**Candida albicans Ist2p (IST2)**

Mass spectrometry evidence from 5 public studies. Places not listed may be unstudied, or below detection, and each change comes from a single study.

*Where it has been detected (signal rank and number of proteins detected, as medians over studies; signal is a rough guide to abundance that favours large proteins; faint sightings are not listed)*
* cultured cells — no. 1600 of 3600 (3 studies, 850 to 2400)
* bone marrow-derived macrophages (Mus musculus with Candida albicans) — no. 3400 of 9300 (1 study)

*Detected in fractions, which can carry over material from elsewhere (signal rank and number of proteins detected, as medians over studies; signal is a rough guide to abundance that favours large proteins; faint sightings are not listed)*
* cultured cells, mitochondria — no. 210 of 2000 (1 study)